# Human HEK293T cell extract proteins captured by serine-65-phosphorylated ubiquitin versus empty beads

Phosphorylation of ubiquitin at serine 65 by PINK1 is a signal in mitochondrial quality control that activates the E3 ligase Parkin. Strep-tagged S65-phosphorylated ubiquitin was made in bacteria by genetic code expansion, immobilized and incubated with HEK293T whole-cell extract. Bound proteins were compared by label-free mass spectrometry with those on empty beads.

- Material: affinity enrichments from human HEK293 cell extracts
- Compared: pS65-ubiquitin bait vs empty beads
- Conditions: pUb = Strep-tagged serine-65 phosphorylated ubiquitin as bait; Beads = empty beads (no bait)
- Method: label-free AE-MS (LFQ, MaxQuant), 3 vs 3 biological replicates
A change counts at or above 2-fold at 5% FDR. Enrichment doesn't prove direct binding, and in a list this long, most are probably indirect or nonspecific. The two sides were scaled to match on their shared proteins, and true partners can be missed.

Of 337 proteins tested, 104 were enriched.

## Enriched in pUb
- USP5	5100-fold
- UBR2	4600-fold
- WRNIP1	3800-fold
- OTUB1	3300-fold
- HUWE1	3200-fold
- UBA1	3200-fold
- UCHL1	1600-fold
- UBR1	800-fold
- HECTD1	760-fold
- UCHL3	560-fold
- BAG6	330-fold
- UBE2D3/UBE2D2	220-fold
- USP24	210-fold
- UBE2O	190-fold
- UBE2L3/UBE2L5	160-fold
- UBE2N/UBE2NL	150-fold
- RAD18	130-fold
- ARIH1	100-fold
- CUL2	72-fold
- MAGED1	72-fold
- UBE2T	70-fold
- UBE2C	69-fold
- UBL4A	68-fold
- BRCC3	68-fold
- UBE2S	60-fold
- USP9X	60-fold
- RNF20	53-fold
- UBR5	48-fold
- UBE2M	47-fold
- CUL3	44-fold
- HADHA	41-fold
- UBR4	35-fold
- TCAF1	27-fold
- GET4	26-fold
- RNF40	26-fold
- CS	25-fold
- PSMC5	23-fold
- BABAM1	23-fold
- GET3	19-fold
- BABAM2	18-fold
- ABRAXAS2	17-fold
- OTUD5	14-fold
- TIMM8A	14-fold
- PSMD13	12-fold
- PSMC4	12-fold
- TIMM8B	12-fold
- RANBP9	12-fold
- UCHL5	11-fold
- RAD23B	10-fold
- PSMD14	10-fold
- CUL1	9.7-fold
- WDR26	8.5-fold
- COPS5	8.4-fold
- PSMD3	8.2-fold
- USP15	7.4-fold
- PSMD12	7.4-fold
- COPS4	7.3-fold
- VCP	7.2-fold
- GPS1	7.2-fold
- PSMC2	7-fold
- COPS6	6.8-fold
- PSMC1	6.8-fold
- PSMD6	6.6-fold
- PSMD4	6.4-fold
- UBA3	6.4-fold
- PSMA1	6.4-fold
- COPS2	6.3-fold
- PSMC6	6.1-fold
- PSMD2	5.9-fold
- NAE1	4.9-fold
- UFD1	4.8-fold
- NEDD8	4.5-fold
- PSMD1	4.5-fold
- PSMD11	4.4-fold
- PSMC3	4.3-fold
- HADHB	4.2-fold
- PSMB4	4.1-fold
- EIF3I	3.9-fold
- PSMA3	3.7-fold
- ABHD10	3.4-fold
- PSMB1	3.4-fold
- PSMA4	3.3-fold
- PSMA6	3-fold
- TIMM13	3-fold
- ELOB	3-fold
- ELOC	3-fold
- UBQLN1	2.6-fold
- PSMA7	2.4-fold
- NAP1L1	2.4-fold
- RPL24	2.3-fold
- PSMA5	2.2-fold

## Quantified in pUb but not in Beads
- UBE2K	3/3 replicates
- UBE2E1	3/3 replicates
- UBE2A	3/3 replicates
- DIABLO	3/3 replicates
- USP3	3/3 replicates
- XIAP	3/3 replicates
- BIRC2	3/3 replicates
- CDC34	3/3 replicates
- RNF220	3/3 replicates
- RNF31	3/3 replicates
- HERC4	3/3 replicates
- PJA2	3/3 replicates
- OTUD7B	3/3 replicates

As with unmodified ubiquitin, the captured proteins are mainly E1, E2, E3 and deubiquitinating enzymes, including USP5, UBR2, HUWE1, OTUB1 and UBA1. Several mitotic and DNA-repair E2s (UBE2C, UBE2S, UBE2T) and BRCA1-A/BRISC components (BRCC3, BABAM1) are enriched. Part of the phosphate may be lost during incubation with extract.